Title: Small molecules in standard laboratory mouse chow pellets

Methanol extracts of standard chow pellets fed to laboratory mice were profiled by untargeted reversed-phase LC-MS. Chow is a grain- and soy-based diet, unlike refined purified diets built from casein, starch, sugar and oil. It therefore carries plant oligosaccharides such as raffinose, which gut bacteria can break down to fructose, and this was studied in mice under chronic restraint stress.

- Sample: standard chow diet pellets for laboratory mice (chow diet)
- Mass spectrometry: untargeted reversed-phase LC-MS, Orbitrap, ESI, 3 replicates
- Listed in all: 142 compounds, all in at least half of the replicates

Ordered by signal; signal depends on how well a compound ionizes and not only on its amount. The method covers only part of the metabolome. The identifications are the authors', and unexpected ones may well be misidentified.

- N-alpha-Acetyllysine
- 9,10-Epoxyoctadecenoic acid
- 13-Hydroperoxylinoleic acid
- Nicotinamide
- Glutamic acid
- 9,10-DiHOME
- Phenylalanine
- Pipecolic acid
- Isoleucine
- Hypoxanthine
- MG 0:0/18:2/0:0
- 13-HODE
- Sorbitol
- Inosine
- Palmitoleic acid
- Stearidonic acid
- Pyroglutamic acid
- LPC 14:0
- Coumarin
- Indole
- Xanthine
- Valerolactam
- Citric acid
- Leucine
- Maltotriose
- 3-Hydroxybutyric acid
- Adenine
- Methionine sulfoxide
- Gluconic acid
- Gentisic acid
- Trehalose
- Tyrosine
- Threonic acid
- 5,6-DHET
- Thymine
- 5,6-DiHETE
- Uridine
- Ribose
- Stachyose
- Lysine
- Guanidinosuccinic acid
- 3-Hydroxytetradecanoic acid
- Chrysin
- Azelaic acid
- Linoleic acid
- GABA
- Glycitin
- 2-Oxoadipic acid
- Methionine
- Phe-Pro
- Arabitol
- Ferulic acid
- Guanine
- alpha-Linolenoyl ethanolamide
- Cytosine
- Carnitine
- Cytidine
- Alanine
- Valine
- Lyxose
- Glycylleucine
- MG 18:2
- Pyrrole-2-carboxylic acid
- Raffinose
- Tryptamine
- Quinoline
- Naringenin
- Glu-Leu
- Malic acid
- 2'-Deoxyadenosine
- Cinnamic acid
- Tryptophan
- Cellobiose
- N-Oleoyl serine
- Hexadecanedioic acid
- Cadaverine
- Thiamine
- LPC 17:0
- N-Arachidonoyl alanine
- Hesperetin
- 12-OPDA
- Malvidin
- Phenylacetylglycine
- beta-Homomethionine
- N-Acetylmethionine
- Guanosine
- 2-Methoxyhydroquinone
- Fumaric acid
- Valyl-Phenylalanine
- 2-Oxobutyric acid
- Kynurenine
- Ribose 1,5-bisphosphate
- Gingerol
- 2'-O-Methylguanosine
- 4-Hydroxyphenylglycine
- Leucyl-Alanine
- Deoxyguanosine
- Adenosine
- N-Acetylglutamic acid
- N-Lactoyl-phenylalanine
- Benzaldehyde
- Oleanolic acid
- N-Acetylalanine
- Indoleacrylic acid
- cAMP
- Sinapic acid
- Sebacic acid
- 4-Oxododecanedioic acid
- Vanillic acid
- 15-Deoxy-delta-12,14-PGJ2
- CAR 4:0
- Coumaric acid
- Myristic acid
- Pterin
- Pantolactone
- Alanyl-isoleucine
- N-Acetyltryptophan
- 5'-O-beta-D-Glucosylpyridoxine
- Urocanic acid
- Rosmarinic acid
- Hydroxyproline
- N-Formylmethionine
- DOPA
- 6''-O-Malonylgenistin
- Quinaldic acid
- Astragalin
- Maltotetraose
- Myristoleic acid
- Theophylline
- Dodecanedioic acid
- 7-Methylguanine
- Coniferyl aldehyde
- Arachidonic acid
- Cosmosiin
- S-Adenosylhomocysteine
- Gulonic acid
- dCMP
- Syringaresinol O-beta-D-glucoside
- Octanoic acid
- Mannonic acid
- Folic acid
- Daidzin

Soy-derived compounds are detected: the isoflavone glycosides glycitin, daidzin and malonylgenistin, together with the raffinose-family oligosaccharides raffinose and stachyose. Oxidized linoleic acid products such as 13-hydroperoxylinoleic acid, 9,10-DiHOME and 13-HODE rank high, which is typical of stored feed containing polyunsaturated oils. Annotations are putative and electrospray intensities are not directly comparable between different compounds.